Title: Proteins in Percoll-purified mitochondria from mouse skeletal muscle [1-338 of 1015]

Mitochondria were isolated from skeletal muscle of adult C57BL/6N mice of both sexes with a muscle-specific crude isolation protocol, followed by a Percoll density gradient and label-free mass spectrometry. Muscle mitochondria supply ATP for contraction and pass energy to the myofibrils through the phosphocreatine shuttle.

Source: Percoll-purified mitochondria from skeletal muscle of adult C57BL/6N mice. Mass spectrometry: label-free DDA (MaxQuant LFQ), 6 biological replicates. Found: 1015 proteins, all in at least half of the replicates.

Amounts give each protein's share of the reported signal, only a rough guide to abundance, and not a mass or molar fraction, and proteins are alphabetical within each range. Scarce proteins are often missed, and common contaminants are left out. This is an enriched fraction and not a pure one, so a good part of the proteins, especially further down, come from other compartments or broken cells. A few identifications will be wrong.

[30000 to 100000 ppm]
Aco2 [Q99KI0]: usual location: mitochondrion; Atp5f1a [Q03265]: usual location: mitochondrion and cell membrane; Atp5f1b [P56480]: usual location: mitochondrion; Mdh2 [P08249]: usual location: mitochondrion.

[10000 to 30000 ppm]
Atp5pd [Q9DCX2]: usual location: mitochondrion; Ckmt2 [Q6P8J7]: usual location: mitochondrion; Cs [Q9CZU6]: usual location: mitochondrion; Dld [O08749]: usual location: mitochondrion and nucleus; Etfa [Q99LC5]: usual location: mitochondrion; Fh [P97807]: usual location: mitochondrion and cytoplasm; Got2 [P05202]: usual location: mitochondrion and cell membrane; Hadha [Q8BMS1]: usual location: mitochondrion; Hspd1 [P63038]: usual location: mitochondrion; Idh3a [Q9D6R2]: usual location: mitochondrion; Mtco2 [P00405]: usual location: mitochondrion; Ndufs1 [Q91VD9]: usual location: mitochondrion; Ogdh [Q60597]: usual location: mitochondrion and nucleus; Sdha [Q8K2B3]: usual location: mitochondrion; Slc25a12 [Q8BH59]: usual location: mitochondrion; Slc25a4 [P48962]: usual location: mitochondrion and membrane; Uqcrc1 [Q9CZ13]: usual location: mitochondrion; Uqcrc2 [Q9DB77]: usual location: mitochondrion.

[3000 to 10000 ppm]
Acaa2 [Q8BWT1]: usual location: mitochondrion; Acadl [P51174]: usual location: mitochondrion; Acadm [P45952]: usual location: mitochondrion; Acadvl [P50544]: usual location: mitochondrion; Acat1 [Q8QZT1]: usual location: mitochondrion; Aldh6a1 [Q9EQ20]: usual location: mitochondrion; Atp2a1 [Q8R429]: usual location: endoplasmic reticulum and sarcoplasmic reticulum membrane; Atp5c1 [A2AKU9]; Atp5pb [Q9CQQ7]: usual location: mitochondrion; Atp5pf [P97450]: usual location: mitochondrion; Atp5po [Q9DB20]: usual location: mitochondrion; Chchd3 [Q9CRB9]: usual location: mitochondrion and cytoplasm; Coq8a [Q60936]: usual location: mitochondrion; Coq9 [Q8K1Z0]: usual location: mitochondrion; Cox4i1 [P19783]: usual location: mitochondrion; Cox5a [P12787]: usual location: mitochondrion; Cox5b [P19536]: usual location: mitochondrion; Cox6c [Q9CPQ1]: usual location: mitochondrion; Crat [P47934]: usual location: endoplasmic reticulum and peroxisome; Cyc1 [Q9D0M3]: usual location: mitochondrion; Dlat [Q8BMF4]: usual location: mitochondrion; Dlst [Q9D2G2]: usual location: mitochondrion and nucleus; Etfb [Q9DCW4]: usual location: mitochondrion; Etfdh [Q921G7]: usual location: mitochondrion; Gatd3 [Q9D172]: usual location: mitochondrion; Gpd2 [Q64521]: usual location: mitochondrion; Hadh [Q61425]: usual location: mitochondrion and nucleus; Hadhb [Q99JY0]: usual location: mitochondrion and endoplasmic reticulum.
Hspa9 [P38647]: usual location: mitochondrion and nucleus; Idh2 [P54071]: usual location: mitochondrion; Idh3b [Q91VA7]; Idh3g [P70404]: usual location: mitochondrion; Immt [Q8CAQ8]: usual location: mitochondrion; Myh4 [Q5SX39]: usual location: cytoplasm and myofibril; Ndufa10 [Q99LC3]: usual location: mitochondrion; Ndufa4 [Q62425]: usual location: mitochondrion; Ndufa6 [Q9CQZ5]: usual location: mitochondrion; Ndufa9 [Q9DC69]: usual location: mitochondrion; Ndufs2 [Q91WD5]: usual location: mitochondrion; Ndufs3 [Q9DCT2]: usual location: mitochondrion; Ndufv1 [Q91YT0]: usual location: mitochondrion; Ndufv2 [Q9D6J6]: usual location: mitochondrion; Nipsnap2 [O55126]: usual location: mitochondrion and cytoplasm; Nnt [Q61941]: usual location: mitochondrion; Oxct1 [Q9D0K2]: usual location: mitochondrion; Pdha1 [P35486]: usual location: mitochondrion; Pdhb [Q9D051]: usual location: mitochondrion; Prdx3 [P20108]: usual location: mitochondrion and cytoplasm; Sdhb [Q9CQA3]: usual location: mitochondrion; Slc25a11 [Q9CR62]: usual location: mitochondrion; Slc25a3 [G5E902]; Sod2 [P09671]: usual location: mitochondrion; Sucla2 [Q9Z2I9]: usual location: mitochondrion; Suclg1 [Q9WUM5]: usual location: mitochondrion; Ttn [A2ASS6]: usual location: cytoplasm and nucleus; Tufm [Q8BFR5]: usual location: mitochondrion.
Uqcrb [Q9D855]: usual location: mitochondrion; Uqcrfs1 [Q9CR68]: usual location: mitochondrion; Uqcrh [P99028]: usual location: mitochondrion; Vdac1 [Q60932]: usual location: mitochondrion and cell membrane; Vdac2 [Q60930]: usual location: mitochondrion and membrane; Vdac3 [Q60931]: usual location: mitochondrion and membrane.

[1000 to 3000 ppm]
Acads [Q07417]: usual location: mitochondrion; Acot13 [Q9CQR4]: usual location: cytoplasm and cytosol; Acsl1 [P41216]: usual location: mitochondrion and peroxisome; Actc1 [P68033]: usual location: cytoplasm and cytoskeleton; Aifm1 [Q9Z0X1]: usual location: mitochondrion and cytoplasm; Aldh2 [P47738]: usual location: mitochondrion; Aldh4a1 [Q8CHT0]: usual location: mitochondrion; Atp5f1d [Q9D3D9]: usual location: mitochondrion; Atp5me [Q06185]: usual location: mitochondrion; Atp5mg [Q9CPQ8]: usual location: mitochondrion; Casq1 [O09165]: usual location: endoplasmic reticulum and sarcoplasmic reticulum; Cisd1 [Q91WS0]: usual location: mitochondrion; Cox6a2 [P43023]: usual location: mitochondrion; Cox6b1 [P56391]: usual location: mitochondrion; Cox7a1 [P56392]: usual location: mitochondrion; Cox7a2 [P48771]: usual location: mitochondrion; Cpt1b [Q924X2]: usual location: mitochondrion; Cpt2 [P52825]: usual location: mitochondrion; Cycs [P62897]: usual location: mitochondrion; Dbt [P53395]: usual location: mitochondrion; Decr1 [Q9CQ62]: usual location: mitochondrion; Echs1 [Q8BH95]: usual location: mitochondrion; Eci1 [P42125]: usual location: mitochondrion; Glud1 [P26443]: usual location: mitochondrion and endoplasmic reticulum.
Hibch [Q8QZS1]: usual location: mitochondrion; Hspe1 [Q64433]: usual location: mitochondrion; Ivd [Q9JHI5]: usual location: mitochondrion; Letm1 [Q9Z2I0]: usual location: mitochondrion; Lonp1 [Q8CGK3]: usual location: mitochondrion; Lrpprc [Q6PB66]: usual location: mitochondrion and nucleus; Ndufa12 [Q7TMF3]: usual location: mitochondrion; Ndufa13 [Q9ERS2]: usual location: mitochondrion and nucleus; Ndufa2 [Q9CQ75]: usual location: mitochondrion; Ndufa5 [Q9CPP6]: usual location: mitochondrion; Ndufa7 [Q9Z1P6]: usual location: mitochondrion; Ndufa8 [Q9DCJ5]: usual location: mitochondrion; Ndufab1 [Q9CR21]: usual location: mitochondrion; Ndufb10 [Q9DCS9]: usual location: mitochondrion; Ndufb3 [Q9CQZ6]: usual location: mitochondrion; Ndufb6 [Q3UIU2]: usual location: mitochondrion; Ndufb7 [Q9CR61]: usual location: mitochondrion; Ndufb8 [Q9D6J5]: usual location: mitochondrion; Ndufb9 [Q9CQJ8]: usual location: mitochondrion; Ndufc2 [Q9CQ54]: usual location: mitochondrion; Ndufs4 [Q9CXZ1]: usual location: mitochondrion; Ndufs5 [Q99LY9]: usual location: mitochondrion; Ndufs6 [P52503]: usual location: mitochondrion; Ndufs7 [Q9DC70]: usual location: mitochondrion.
Ndufs8 [Q8K3J1]: usual location: mitochondrion; Opa1 [P58281]: usual location: mitochondrion; Pc [Q05920]: usual location: mitochondrion; Pcca [Q91ZA3]: usual location: mitochondrion; Pdhx [Q8BKZ9]: usual location: mitochondrion; Pdk2 [Q9JK42]: usual location: mitochondrion; Phb1 [P67778]: usual location: mitochondrion and nucleus; Phb2 [O35129]: usual location: mitochondrion and cytoplasm; Prdx5 [P99029]: usual location: mitochondrion and cytoplasm; Pvalb [P32848]; Samm50 [Q8BGH2]: usual location: mitochondrion and cytoplasm; Uqcr10 [Q8R1I1]: usual location: mitochondrion; Uqcrq [Q9CQ69]: usual location: mitochondrion.

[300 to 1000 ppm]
Abcb7 [Q61102]: usual location: mitochondrion; Abhd11 [Q8K4F5]: usual location: mitochondrion; Acad10 [Q8K370]; Acad8 [Q9D7B6]: usual location: mitochondrion; Acad9 [Q8JZN5]: usual location: mitochondrion; Acadsb [Q9DBL1]: usual location: mitochondrion; Acot2 [Q9QYR9]: usual location: mitochondrion; Acot9 [Q9R0X4]: usual location: mitochondrion; Actg1 [P63260]: usual location: cytoplasm and cytoskeleton; Afg3l2 [Q8JZQ2]: usual location: mitochondrion; Ak2 [Q9WTP6]: usual location: mitochondrion; Ak3 [Q9WTP7]: usual location: mitochondrion; Alb [P07724]: usual location: secreted; Apool [Q78IK4]: usual location: mitochondrion; Atad3a [Q925I1]: usual location: mitochondrion; Atp1a2 [Q6PIE5]: usual location: membrane and cell membrane; Atp5f1e [P56382]: usual location: mitochondrion; Atp5mf [P56135]: usual location: mitochondrion; Atp5mj [P56379]: usual location: mitochondrion; Auh [Q9JLZ3]: usual location: mitochondrion; Bcat2 [O35855]: usual location: mitochondrion.
Bckdha [P50136]: usual location: mitochondrion; Bdh1 [Q80XN0]: usual location: mitochondrion; Bphl [Q8R164]: usual location: mitochondrion; C1qbp [O35658]: usual location: mitochondrion and nucleus; Cacna2d1 [O08532]: usual location: membrane and cell membrane; Ckm [P07310]: usual location: cytoplasm; Clybl [Q8R4N0]: usual location: mitochondrion; Coq10a [A0A1W2P7G5]; Coq3 [Q8BMS4]: usual location: mitochondrion; Coq5 [Q9CXI0]: usual location: mitochondrion; Coq6 [Q8R1S0]: usual location: mitochondrion and Golgi; Coq7 [P97478]: usual location: mitochondrion; Cox8b [P48772]: usual location: mitochondrion; Ech1 [O35459]: usual location: mitochondrion and peroxisome; Eno3 [P21550]: usual location: cytoplasm; Ethe1 [Q9DCM0]: usual location: cytoplasm and nucleus; Fahd1 [Q8R0F8]: usual location: mitochondrion and cytoplasm; Fahd2a [Q3TC72]: usual location: mitochondrion; Fam162a [Q9D6U8]: usual location: mitochondrion; Fech [P22315]: usual location: mitochondrion; Gfm1 [Q8K0D5]: usual location: mitochondrion.
Gpt2 [Q8BGT5]; Grpel1 [Q99LP6]: usual location: mitochondrion; Gstk1 [Q9DCM2]: usual location: mitochondrion; Hba [P01942]; Hbb-bs [A8DUK4]; Hibadh [Q99L13]: usual location: mitochondrion; Hmgcl [P38060]: usual location: mitochondrion and peroxisome; Hsd17b10 [O08756]: usual location: mitochondrion; Hsdl2 [Q2TPA8]: usual location: peroxisome and mitochondrion; Iars2 [Q8BIJ6]: usual location: mitochondrion; Isoc2a [P85094]: usual location: cytoplasm and nucleus; Lap3 [Q9CPY7]: usual location: cytoplasm; Macrod1 [Q922B1]: usual location: nucleus; Maob [Q8BW75]: usual location: mitochondrion; Mccc1 [Q99MR8]: usual location: mitochondrion; Mccc2 [Q3ULD5]: usual location: mitochondrion; Mecr [Q9DCS3]: usual location: mitochondrion; Micos13 [Q8R404]: usual location: mitochondrion; Mmut [P16332]: usual location: mitochondrion and cytoplasm; Mpc2 [Q9D023]: usual location: mitochondrion; Mpst [Q99J99]: usual location: cytoplasm and mitochondrion.
Mrpl12 [Q9DB15]: usual location: mitochondrion; Mtatp8 [P03930]: usual location: mitochondrion; Mtch2 [Q791V5]: usual location: mitochondrion; Mtco1 [P00397]: usual location: mitochondrion; Mtnd4 [P03911]: usual location: mitochondrion; Mtx2 [O88441]: usual location: mitochondrion; Ndufa3 [Q9CQ91]: usual location: mitochondrion; Ndufb1 [P0DN34]: usual location: mitochondrion; Ndufb4 [Q9CQC7]: usual location: mitochondrion; Ndufb5 [Q9CQH3]: usual location: mitochondrion; Nfs1 [Q9Z1J3]: usual location: mitochondrion; Oat [P29758]: usual location: mitochondrion; Pccb [Q99MN9]: usual location: mitochondrion; Pdk4 [O70571]: usual location: mitochondrion; Pdp1 [Q3UV70]: usual location: mitochondrion; Pdpr [Q7TSQ8]: usual location: mitochondrion; Phka1 [P18826]: usual location: cell membrane; Pitrm1 [Q8K411]: usual location: mitochondrion; Pkm [P52480]: usual location: cytoplasm and nucleus; Pmpca [Q9DC61]: usual location: mitochondrion; Ppa2 [Q91VM9]: usual location: mitochondrion.
Ppif [Q99KR7]: usual location: mitochondrion; Rab10 [P61027]: usual location: cytoplasmic vesicle membrane and Golgi; Ryr1 [E9PZQ0]: usual location: sarcoplasmic reticulum membrane; Slc25a20 [Q9Z2Z6]: usual location: mitochondrion; Sqor [Q9R112]: usual location: mitochondrion; Suclg2 [Q9Z2I8]: usual location: mitochondrion; Suox [Q8R086]: usual location: mitochondrion; Taco1 [Q8K0Z7]: usual location: mitochondrion; Tfam [P40630]: usual location: mitochondrion and nucleus; Timm44 [O35857]: usual location: mitochondrion; Tnni2 [P13412]; Trap1 [Q9CQN1]: usual location: mitochondrion; Trdn [E9Q9K5]: usual location: sarcoplasmic reticulum membrane; Tst [P52196]: usual location: mitochondrion; Txnrd2 [Q9JLT4]: usual location: mitochondrion; Vwa8 [Q8CC88]: usual location: mitochondrion.

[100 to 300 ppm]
Abcb8 [Q9CXJ4]: usual location: mitochondrion; Acad12 [D3Z7X0]; Acss1 [Q99NB1]: usual location: mitochondrion; Adhfe1 [Q8R0N6]: usual location: mitochondrion; Afg1l [Q3V384]: usual location: mitochondrion; Akr1b10 [G5E895]; Akr7a2 [Q8CG76]: usual location: mitochondrion and Golgi; Aldh5a1 [Q8BWF0]: usual location: mitochondrion; Aldoa [P05064]: usual location: cytoplasm and myofibril; Apoo [Q9DCZ4]: usual location: mitochondrion and endoplasmic reticulum.
Bckdhb [Q6P3A8]: usual location: mitochondrion; Bckdk [O55028]: usual location: mitochondrion; Cacna1s [Q02789]: usual location: cell membrane and sarcolemma; Cacnb1 [Q8R3Z5]: usual location: cell membrane and sarcolemma; Cbr2 [P08074]: usual location: mitochondrion; Cbr4 [Q91VT4]: usual location: mitochondrion; Cisd3 [B1AR13]: usual location: mitochondrion; Clpp [O88696]: usual location: mitochondrion; Cox6a1 [P43024]: usual location: mitochondrion; Cox7c [P17665]: usual location: mitochondrion.
Cyb5r1 [Q9DB73]: usual location: membrane; Dglucy [Q8BH86]: usual location: mitochondrion; Dhrs4 [Q99LB2]: usual location: peroxisome; Dnaja3 [Q99M87]: usual location: mitochondrion and cytoplasm; Dnajc11 [Q5U458]: usual location: mitochondrion; Eci2 [Q9WUR2]: usual location: mitochondrion and peroxisome; Ecsit [Q9QZH6]: usual location: cytoplasm and nucleus; Eef1a1 [P10126]: usual location: cytoplasm and nucleus; Eef1a2 [P62631]: usual location: endoplasmic reticulum; Fundc2 [Q9D6K8]: usual location: mitochondrion and nucleus.
Gapdh [P16858]: usual location: cytoplasm and cytosol; Gcdh [Q60759]: usual location: mitochondrion; Gfm2 [Q8R2Q4]: usual location: mitochondrion; Gls [D3Z7P3]: usual location: mitochondrion and cytoplasm; Gstz1 [Q9WVL0]: usual location: cytoplasm; Hccs [P53702]: usual location: mitochondrion and membrane; Hdhd5 [Q91WM2]; Hint2 [Q9D0S9]: usual location: mitochondrion; Hk2 [O08528]: usual location: mitochondrion and cytoplasm; Hsd17b8 [P50171]: usual location: mitochondrion.
Hspa8 [P63017]: usual location: cytoplasm and melanosome; L2hgdh [Q91YP0]: usual location: mitochondrion; Lactb [Q9EP89]: usual location: mitochondrion; Mcu [Q3UMR5]: usual location: mitochondrion; Me3 [Q8BMF3]: usual location: mitochondrion; Mgst3 [Q9CPU4]: usual location: mitochondrion; Micos10 [Q7TNS2]: usual location: mitochondrion; Mmab [Q9D273]: usual location: mitochondrion; Mpc1 [P63030]: usual location: mitochondrion; Mrpl41 [Q9CQN7]: usual location: mitochondrion.
Mrps22 [Q9CXW2]: usual location: mitochondrion; mt-Co3 [P00416]: usual location: mitochondrion; Mtnd5 [P03921]: usual location: mitochondrion; Myh8 [P13542]: usual location: cytoplasm and myofibril; Myl1 [P05977]; Myl11 [P97457]; Naxe [Q8K4Z3]: usual location: mitochondrion and secreted; Ndufa1 [O35683]: usual location: mitochondrion; Ndufa11 [Q9D8B4]: usual location: mitochondrion; Ndufaf1 [Q9CWX2]: usual location: mitochondrion.
Ndufb11 [O09111]: usual location: mitochondrion; Ndufv3 [Q3U422]; Nit2 [Q9JHW2]: usual location: cytoplasm; Nlrx1 [Q3TL44]: usual location: mitochondrion; Nmnat3 [Q99JR6]: usual location: mitochondrion; Ociad2 [Q9D8W7]: usual location: endosome and mitochondrion; Opa3 [Q505D7]: usual location: mitochondrion; Oxsm [Q9D404]: usual location: mitochondrion; Pam16 [Q9CQV1]: usual location: mitochondrion; Pdk1 [Q8BFP9]: usual location: mitochondrion.
Pgam2 [O70250]; Pmpcb [Q9CXT8]: usual location: mitochondrion; Prxl2b [Q9DB60]: usual location: cytoplasm and cytosol; Ptges2 [Q8BWM0]: usual location: Golgi and nucleus; UPF0598 protein C8orf82 homolog (Q8VE95); Rmdn1 [Q9DCV4]: usual location: cytoplasm and cytoskeleton; Rtn4ip1 [Q924D0]: usual location: mitochondrion; Sdr39u1 [Q5M8N4]; Shmt2 [Q9CZN7]: usual location: mitochondrion and cytoplasm; Slirp [Q9D8T7]: usual location: mitochondrion and nucleus.
Ssbp1 [Q9CYR0]: usual location: mitochondrion; Stoml2 [Q99JB2]: usual location: cell membrane and mitochondrion; Tacc3 [Q9JJ11]: usual location: cytoplasm and cytoskeleton; Timm10 [P62073]: usual location: mitochondrion; Timm13 [P62075]: usual location: mitochondrion; Timm50 [Q9D880]: usual location: mitochondrion; Timm8b [P62077]: usual location: mitochondrion; Timm9 [Q9WV98]: usual location: mitochondrion; Tnnc2 [P20801]; Tnnt3 [Q9QZ47].
Tpi1 [P17751]: usual location: cytoplasm; Tsfm [Q9CZR8]: usual location: mitochondrion; Txn2 [P97493]: usual location: mitochondrion.

ATP synthase, aconitase, malate dehydrogenase and the ADP/ATP translocase dominate. The sarcomeric creatine kinase CKMT2 and the aspartate/glutamate carrier SLC25A12, part of the malate-aspartate shuttle, also rank high. Mitochondrial glycerol-3-phosphate dehydrogenase is prominent too, consistent with the glycerol phosphate shuttle of fast fibres. Values are each protein's share of the total measured intensity, not absolute amounts.